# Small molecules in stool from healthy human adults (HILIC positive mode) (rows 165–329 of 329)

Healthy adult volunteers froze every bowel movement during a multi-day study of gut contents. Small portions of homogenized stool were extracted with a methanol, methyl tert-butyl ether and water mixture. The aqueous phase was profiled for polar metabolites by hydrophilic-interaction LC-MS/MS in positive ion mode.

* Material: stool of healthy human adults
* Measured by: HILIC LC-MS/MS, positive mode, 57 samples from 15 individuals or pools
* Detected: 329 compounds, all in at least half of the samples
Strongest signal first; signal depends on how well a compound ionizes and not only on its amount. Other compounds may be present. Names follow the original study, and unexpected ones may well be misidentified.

* Ala-Gly-Lys
* His-Gln
* 1-Methyladenosine
* 7-Keto-8-aminopelargonic acid
* CAR 8:0
* Galactosamine
* Aleuritic acid
* Sarcosine
* CAR 10:0
* Acetaminophen
* Thymine
* LPE 18:1
* Lys-Tyr
* Tryptophyl-Alanine
* Met-Pro
* 3-Pyridinemethanol
* Asp-Tyr
* Tyr-Arg
* Lys-Trp
* Octadecanedioic acid
* Tyr-Gln
* LPE 18:0
* Ala-Ala-Lys
* SPH 17:0;O2
* 1-Methylguanosine
* Leu-Gly-Leu
* Gly-Trp
* Gln-Tyr
* Tranexamic acid
* Val-Pro-Leu
* CAR 18:1
* Met-Tyr
* Gln-Asn
* His-Ser
* Retinoic acid
* Leu-Val-Lys
* Ala-Ile-Lys
* Ser-Ile-Lys
* Val-Glu-Lys
* CAR 4:0;OH
* 13-Keto-9Z,11E-octadecadienoic acid
* 4-Aminophenol
* CAR 12:0
* Ala-Ala-Arg
* Dexpanthenol
* Gly-Thr-Lys
* Leu-Leu-Arg
* Ser-Pro-Lys
* 4-Methyl-5-thiazoleethanol
* N-Methyltyramine
* Ala-Val-Lys
* Pyroglutamyl-Met
* 4-Amino-1-butanol
* 9(10)-EpOME
* Glu-Ala-Lys
* Trp-Lys
* Phytosphingosine
* Ala-Asp-Lys
* Tryptamine
* Phe-Trp
* Ser-Val-Arg
* Ala-Asp
* 2-Hydroxyfluorene
* Ala-Pro-Lys
* Leu-Ile-Lys
* Leu-Leu-Lys
* Saccharopine
* Gly-Leu-Arg
* Thr-Ile-Lys
* 12,13-Dihydroxy-9Z-octadecenoic acid
* Tyr-Tyr
* Asn-Ser
* 4-Hydroxymandelonitrile
* Capsaicin
* 5'-Methylthioadenosine
* 3-Methylthiopropylamine
* Indole-3-carboxaldehyde
* Gln-Gly-Lys
* Leu-Val
* 3-Hydroxyanthranilic acid
* His-Trp
* Val-Val-Lys
* Gln-Leu-Arg
* S-Allylcysteine
* N-Methylisoleucine
* Thr-Asp-Lys
* Asn-Ile-Lys
* Trp-Phe
* Gly-Pro-Arg
* Hordenine
* Arg-Met
* Gly-Tyr-Ala
* Ser-Leu-Arg
* N-Acetylgalactosamine
* Ser-Trp
* Eicosapentaenoic acid
* 7-Methoxycoumarin
* Trp-Met
* Gly-Glu-Arg
* Ala-Gly-Arg
* Ala-Pro-Arg
* Ala-Val-Arg
* 3'-O-Methylcytidine
* Trisaccharide
* Thr-Gly-Arg
* Serotonin
* 1,4-Dihydroxy-2-naphthoic acid
* Ala-Glu-Arg
* S-Adenosylmethionine
* Ser-Asp
* Ser-Val-Lys
* CAR 5:0;OH
* 3-Methylcytidine
* Ala-Ile-Arg
* Gly-Pro-Lys
* Thr-Ala-Lys
* CAR 18:0
* 2-Acetamido-2-deoxy-3-O-(beta-D-galactopyranosyl)-D-glucopyranose
* Vaccenic acid
* Abscisic acid
* Piperine
* Abietic acid
* Met-Lys
* 6-Biopterin
* Betaine aldehyde
* Lactamide
* gamma-Glutamyl-S-allylcysteine
* Glu-Ile-Arg
* Trimethylamine N-oxide
* 2-Hydroxyacetophenone
* N-Acetylserotonin
* Asn-Thr-Lys
* Met-Ile-Arg
* Dihydrobupropion
* Gly-Asn-Lys
* Ala-Nle
* Ile-Ala-Lys
* Hydromorphone
* Leucyl-leucine methyl ester
* Caryophyllene oxide
* LPC 18:1
* Ser-Pro-Arg
* N-Monomethylarginine
* gamma-Glutamylmethionine
* Phe-Val-Lys
* 5-Methylcytidine
* Trp-Gln
* LPE 14:0
* Ile-Val-Arg
* 7-Methylguanosine
* Gly-Asn-Arg
* Cys-Dihydroxylated BA
* Glu-Dihydroxylated BA
* Phenylalanocholic acid
* Tyr-Dihydroxylated BA
* Tyrosocholic acid
* Sulforaphane
* 1,5-Isoquinolinediol
* Isoxanthohumol
* Deoxyinosine
* LPC O-16:0
* Pheophorbide a
* Leucholic acid
* Desbenzyldonepezil
* Tomatidine